**Clca3a1 Calcium-activated chloride channel regulator 3A-1, Mus musculus [Q9QX15]**

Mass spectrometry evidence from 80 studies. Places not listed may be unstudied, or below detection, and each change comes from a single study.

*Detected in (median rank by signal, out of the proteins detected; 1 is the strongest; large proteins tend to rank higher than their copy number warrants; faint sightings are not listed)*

skin fibroblasts	no. 940 of 5400 (1 study)
3T3-L1 adipocytes	no. 770 of 3000 (1 study)
spleen	no. 1200 of 7500 (9 studies, middle half 1200 to 1800)
MutuDC cells	no. 1300 of 6400 (1 study)
blood serum	no. 450 of 790 (2 studies, 190 to 720)
pancreatic epithelial cells	no. 1200 of 5400 (1 study)
skin	no. 1300 of 5400 (2 studies, 360 to 2200)
intestinal organoids	no. 1200 of 3600 (2 studies, 700 to 1700)
blood plasma	no. 830 of 1700 (2 studies, 560 to 1100)
ear dermis	no. 920 of 2000 (1 study)
sperm	no. 1100 of 2700 (1 study)
colon epithelium (Mus musculus with Citrobacter rodentium)	no. 1800 of 6300 (1 study)
back skin dermis	no. 1000 of 1900 (1 study)
pericytes	no. 2000 of 5000 (1 study)
KP-1 cells	no. 1700 of 3600 (1 study)
colon epithelial cells	no. 2500 of 5800 (4 studies, 1900 to 3400)
lung adenocarcinoma cells	no. 2500 of 5500 (1 study)
lineage-negative bone marrow cells	no. 2100 of 4000 (1 study)
splenic red pulp macrophages	no. 2700 of 6400 (1 study)
jejunum	no. 3100 of 7600 (2 studies, 2200 to 4000)
kidney	no. 3100 of 7400 (7 studies, 2000 to 6700)
Paneth cells	no. 2500 of 4600 (1 study)
ovary	no. 3100 of 6900 (2 studies, 2600 to 3600)
Hepa 1-6 cells	no. 3400 of 7800 (1 study)
small intestine	no. 3300 of 6900 (1 study)
Paneth cells (Mus musculus with Salmonella enterica)	no. 2700 of 4600 (1 study)
liver	no. 3200 of 6000 (19 studies, middle half 2700 to 3800)
liver sinusoidal endothelial cells	no. 3800 of 6500 (1 study)
pancreatic cancer cells	no. 4100 of 7100 (1 study)
mammary xenograft tumor (Homo sapiens with Mus musculus)	no. 4400 of 8100 (1 study)
bone marrow	no. 4700 of 7600 (2 studies, 3400 to 5900)
spermatogonia	no. 4700 of 7300 (1 study)
colon	no. 6000 of 9400 (2 studies, 5600 to 6300)

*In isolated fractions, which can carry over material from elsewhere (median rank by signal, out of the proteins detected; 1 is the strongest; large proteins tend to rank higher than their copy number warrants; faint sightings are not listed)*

K7M2 cells, extracellular vesicles	no. 70 of 700 (1 study)
pancreatic cancer cells, cell surface	no. 87 of 590 (1 study)
dermal microvascular endothelial cells, extracellular vesicles	no. 290 of 3300 (1 study)
spleen, integral membranes	no. 360 of 2200 (1 study)
brain endothelial cells, extracellular vesicles	no. 670 of 4900 (1 study)

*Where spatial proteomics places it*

plasma membrane	liver

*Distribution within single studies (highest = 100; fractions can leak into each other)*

spleen 100, bone marrow 12, liver 7, kidney 5, down to large intestine 2

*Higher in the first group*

3T3-L1 adipocytes differentiated in culture; Lactobacillus reuteri lysate vs untreated, day 2 of differentiation: 1.6x (n=4)
3T3-L1 adipocytes differentiated in culture; Lactobacillus reuteri lysate vs untreated, day 8 of differentiation: 1.9x (n=4)
tibial bone marrow of adult male C57BL/6JCrl mice; adenine-induced chronic kidney disease vs control diet, both vehicle-treated: 1.6x (n=5)
EpCAM+ colonic epithelial cells sorted from distal colon of C57BL/6 mice; wild-type C. rodentium-attached cells (6 dpi) vs uninfected: 7.6x (n=3)
EpCAM+ colonic epithelial cells sorted from distal colon of C57BL/6 mice; CRM12 C. rodentium-attached cells (6 dpi) vs uninfected: 6.8x (n=3)
L3-5 dorsal root ganglia of 12-week-old female mice; spared nerve injury vs sham, 14 days after surgery: 2.2x (n=5)
mouse embryonic fibroblasts and early iPSC colonies during reprogramming with Yamanaka factors; CYLD-deficient vs wild-type, day 3 of reprogramming: 3.2x (n=3)
mouse Hepa1-6 hepatoma cells; 6-AN/Cys@ZIF-8 (24 h) vs untreated: 2.7x (n=4)
liver of BALB/c nude mice; SEKI melanoma xenograft cachexia vs tumour-free controls, females: 1.8x (n=2)
liver of BALB/c nude mice; SEKI melanoma xenograft cachexia vs tumour-free controls, males: 1.7x (n=2)
liver of mice; CDAHFD vs regular chow: 1.7x (n=6)
livers of adult female mice after 24 h fasting; hepatocyte Tsc1 knockout with RagA GTP vs wild type: 2.2x (n=4)
liver of mice; advanced NASH (fibrotic) vs normal: 2.4x (n=8)
peptidisc membrane protein library from liver of mice; high-fat diet with ethanol in drinking water vs untreated: quantified only in Liver HFD+ethanol (n=3)
liver of mice; liver-specific Lonp1 knockout vs wild type: 3.3x (n=3)
liver of adult male CD2F1 mice; C26 tumour-bearing cachexia vs PBS control, both vehicle-treated: 2.3x (n=4)
liver of mice; high-fat diet vs normal chow diet: 2.3x (n=8)
sciatic nerve of 4-week-old male mice; spared nerve injury vs sham surgery, 7 days after: 1.7x (n=6)
back skin of adult mice; cligosiban vs vehicle gel, both with imiquimod: 1.8x (n=6)
sperm from the cauda epididymis of 8-week-old male mice; Tmem232 knockout vs wild type: 3.2x (n=3)

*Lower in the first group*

EpCAM+ colonic epithelial cells sorted from distal colon of C57BL/6 mice; C. rodentium-attached vs non-attached cells, wild-type infection at 6 dpi: 1.5x (n=3)
mouse embryonic fibroblasts and early iPSC colonies during reprogramming with Yamanaka factors; day 3 vs day 0 of reprogramming, wild-type: 6.3x (n=3)
mouse embryonic fibroblasts and early iPSC colonies during reprogramming with Yamanaka factors; day 3 vs day 0 of reprogramming, CYLD-deficient: 3.1x (n=3)
culture medium of mini-gut organoids grown from mouse Lgr5+ intestinal stem cells; differentiated enterocyte-like state (Wnt inhibition with IWP-2) vs crypt-like state (Wnt stimulation with CHIR99021): 2.1x (n=2)
kidney of C57BL/6J mice; 4 weeks vs 1 week of age: 1.9x (n=10)
Lin-negative leukemia stem cells sorted from spleens of leukemic mice; Slc6a6 (TauT) knockout vs wild type: 4.9x (n=5)
liver of mice; treadmill exercise training vs sedentary, both on a high-fat diet: 1.6x (n=8)
primary hepatocytes isolated from liver of adult male C57BL/6NTac mice and 2D-cultured vs liver of adult male C57BL/6NTac mice; 24 h 2D culture of primary hepatocytes vs whole liver: quantified only in Liver (n=8)
spleen of C57BL/6J mice; 4 weeks vs 1 week of age: 1.8x (n=10)

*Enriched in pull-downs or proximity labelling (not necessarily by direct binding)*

streptavidin pull-downs of biotin-tagged proteins from OT-1 CD8+ T cells on DNA tension probe surfaces presenting pMHC N4; lock-HRP conjugate vs unlinked lock and HRP mixture, on pMHC N4 probes: 3.2x (n=3)

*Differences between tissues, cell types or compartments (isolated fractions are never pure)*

Mus musculus; cTECs vs mTECs: 1.9x lower (n=3)